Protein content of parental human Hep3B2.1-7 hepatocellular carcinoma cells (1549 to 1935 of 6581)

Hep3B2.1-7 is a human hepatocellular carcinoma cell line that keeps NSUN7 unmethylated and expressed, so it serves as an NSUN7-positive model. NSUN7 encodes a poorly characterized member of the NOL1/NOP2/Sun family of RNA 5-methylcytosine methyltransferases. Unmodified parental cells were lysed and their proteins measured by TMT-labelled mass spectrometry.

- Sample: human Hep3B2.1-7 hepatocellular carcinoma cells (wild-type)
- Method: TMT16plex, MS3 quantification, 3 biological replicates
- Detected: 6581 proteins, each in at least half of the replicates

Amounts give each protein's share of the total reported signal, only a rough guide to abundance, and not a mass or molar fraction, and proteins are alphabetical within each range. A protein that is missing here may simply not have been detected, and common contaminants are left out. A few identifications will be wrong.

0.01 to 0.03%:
- AAAS
- ABHD10
- ABHD12
- ACBD3
- ACOT1
- ACSF3
- ADAM10
- ADSL
- ADSS2
- AGK
- AGO2
- AGRN
- AGT
- AKAP1
- AKAP8
- AKR7A2
- ALYREF
- ANPEP
- ARF3
- ARF5
- ARFGAP1
- ARFGEF2
- ARFIP1
- ARHGAP12
- ARHGEF18
- ARMCX3
- ARPC1B
- ARPC3
- ARPC4
- ASGR1
- ATAD1
- ATP2B1
- ATP6V1B2
- AUP1
- AURKB
- B3GAT3
- BAG2
- BANF1
- BCAR1
- BCAT2
- BCCIP
- BCS1L
- BMS1
- BSG
- BYSL
- C11orf98
- CAB39
- CAMSAP3
- CAP2
- CAPG
- CAPN2
- CARS2
- CASK
- CAVIN1
- CBR1
- CCNK
- CCS
- CDC73
- CDH1
- CDKN2A
- CDV3
- CELF1
- CEP131
- CEP250
- CHD8
- CHDH
- CIP2A
- CIRBP
- CLGN
- CLPB
- CNN3
- COL18A1
- COL6A2
- COMMD3
- COPS3
- COX5B
- COX7A2
- CPNE3
- CSNK1A1
- CUL4A
- CYFIP1
- CYP51A1
- DAB2
- DAP3
- DDX10
- DDX27
- DDX3X
- DDX41
- DDX50
- DDX56
- DERA
- DHPS
- DHX38
- DIDO1
- DIPK2A
- DIS3
- DLGAP4
- DLST
- DNAJB1
- DNAJC10
- DNTTIP2
- DOP1B
- DRG1
- EIF2B1
- EIF3H
- EIF3M
- EMC8
- EMD
- ENY2
- ERAP2
- ERCC2
- ERMP1
- ESYT2
- EXOC7
- FAF1
- FAM162A
- FMR1
- FXR2
- GALE
- GALK1
- GAR1
- GBA1
- GCDH
- GET3
- GGCT
- GIGYF2
- GMPPA
- GNL2
- GNPAT
- GNS
- GOLPH3
- GPS1
- GRIPAP1
- GSN
- GSTM3
- GTF2F1
- GTF3C2
- GTF3C3
- H1-10
- H2AC21
- H2AX
- H3-7
- HADH
- HCCS
- HEATR3
- HIBADH
- HIBCH
- HINT2
- HMGB3
- HPRT1
- HSD17B11
- HTATIP2
- IKBIP
- ILVBL
- IMPA1
- INSR
- IPO4
- IQGAP3
- ITGB5
- IWS1
- KANK2
- KDM2A
- KIF20A
- KIFC1
- KLC2
- KYAT3
- LACTB
- LARP7
- LSM2
- LUC7L
- MAGED2
- MANBA
- MAOA
- MAP2K1
- MARK2
- MAT2B
- MCAM
- MCCC1
- MCM3AP
- MED12
- MED18
- MEPCE
- METAP1
- METAP2
- MGST1
- MON2
- MRPL27
- MRPL37
- MRPS18A
- MRPS22
- MRPS25
- MRPS27
- MRPS7
- MYG1
- MYL6
- NAA25
- NACA
- NAPRT
- NAXE
- NBAS
- NCEH1
- NCLN
- NDUFA10
- NDUFA2
- NDUFB6
- NDUFS3
- NELFA
- NELFB
- NFKB1
- NGLY1
- NIP7
- NIT2
- NLN
- NOP14
- NOP16
- NPTN
- NUDCD1
- NUP37
- NUP85
- NUSAP1
- NXF1
- OCIAD2
- OPTN
- OSTC
- P3H1
- PACS1
- PAK1IP1
- PALM2AKAP2
- PBXIP1
- PCBP2
- PDCD5
- PDE5A
- PDHX
- PDLIM7
- PECR
- PFDN1
- PGAM1
- PIGS
- PIN4
- PITPNB
- PLCG1
- PLEKHA7
- PLK1
- PLPBP
- PLS1
- POLD1
- POLR1G
- PON2
- POP1
- PPAN
- PPID
- PPIL2
- PPP1CA
- PPP1R10
- PPP1R13L
- PPP1R7
- PPP6C
- PRORP
- PSMA4
- PSMB4
- PSMD7
- PSME3IP1
- PTGES3
- PUM1
- PUS7
- PYCR1
- QDPR
- QKI
- RAB18
- RAB21
- RAD21
- RANBP3
- RBM15
- RBM22
- RBM27
- RBM34
- RETSAT
- RIC8A
- RNF113A
- RPL22
- RPL36A
- RPS14
- RPS15
- RPS26
- RRAS2
- RRP15
- RRS1
- RSU1
- RTKN
- S100A14
- SAMM50
- SAP18
- SCAF11
- SCAF8
- SCAMP3
- SCCPDH
- SDF4
- SEC11A
- SEC23B
- SEC24B
- SERPINB9
- SETD1A
- SF3B5
- SF3B6
- SFSWAP
- SHMT1
- SHTN1
- SLC12A2
- SLC25A10
- SMAP
- SMARCB1
- SMPD4
- SMTN
- SNRPB2
- SNW1
- SNX9
- SPECC1
- SRFBP1
- SRI
- SRSF2
- SSBP1
- SSR4
- SSU72
- SUCLA2
- SUMF2
- SUN2
- SUPV3L1
- TACC3
- TAGLN
- TARDBP
- TBL2
- TELO2
- TFB1M
- TFB2M
- THOC5
- THUMPD1
- TIMM13
- TIMM50
- TM9SF2
- TM9SF4
- TMED2
- TMED5
- TMX1
- TPD52
- TPM1
- TPRN
- TRA2A
- TRA2B
- TRIP11
- TSFM
- TST
- TTC38
- TUBB4B
- TUBG1
- TWF1
- TXNDC9
- TXNL1
- TXNRD2
- UBE2M
- UBE3A
- UBE4A
- UFD1
- UHRF1
- UQCRFS1
- USP11
- UTP25
- UTP4
- UTP6
- VAPB
- VASP
- VPS4B
- VRK1
- VTA1
- WASHC4
- WDHD1
- WDR43
- WFS1
- XRCC1
- YARS2
- YKT6
- YME1L1
- YTHDC1
- YTHDF2
- ZCCHC8
- ZGPAT
- ZMPSTE24
- ZMYND8